== chmp-7 – Charged multivesicular body protein 7 in Caenorhabditis elegans [Q22718] ==

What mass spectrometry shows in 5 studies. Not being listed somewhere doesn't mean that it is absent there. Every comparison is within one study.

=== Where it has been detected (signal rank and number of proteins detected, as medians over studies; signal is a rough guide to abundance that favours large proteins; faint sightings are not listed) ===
whole animal  rank 2900 of 6000 (1 study)
young adult  rank 2800 of 4900 (1 study)
whole organism  rank 3100 of 5200 (2 studies, 3000 to 3300)

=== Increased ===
day 6 vs day 0, wild type — insoluble protein aggregates from Caenorhabditis elegans — 2.5× (n=3)